Pseudomonas aeruginosa Lipoprotein (PA0061)

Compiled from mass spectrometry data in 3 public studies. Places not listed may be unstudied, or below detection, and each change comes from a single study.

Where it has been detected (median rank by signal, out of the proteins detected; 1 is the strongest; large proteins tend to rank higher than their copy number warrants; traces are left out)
cultured cells (Pseudomonas aeruginosa with Pseudomonas phage WCHPA-P1): no. 2200 of 3400 (1 study)
cultured cells: no. 2500 of 4000 (2 studies)

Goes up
Pseudomonas aeruginosa PAO1 cells | 10 µM D3 vs DMSO | 2.1× (n=4)